ATP5MF (ATP synthase F(0) complex subunit f, mitochondrial) in Felis catus

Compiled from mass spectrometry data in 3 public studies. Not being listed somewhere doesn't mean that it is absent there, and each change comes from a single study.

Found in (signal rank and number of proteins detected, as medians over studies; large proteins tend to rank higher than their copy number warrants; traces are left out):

- skeletal muscle — rank 150 of 2100 (1 study)
- connective tissue — rank 540 of 1800 (1 study)
- renal medulla — rank 920 of 2400 (1 study)
- brain — rank 870 of 1300 (1 study)
- renal cortex — rank 1400 of 2600 (1 study)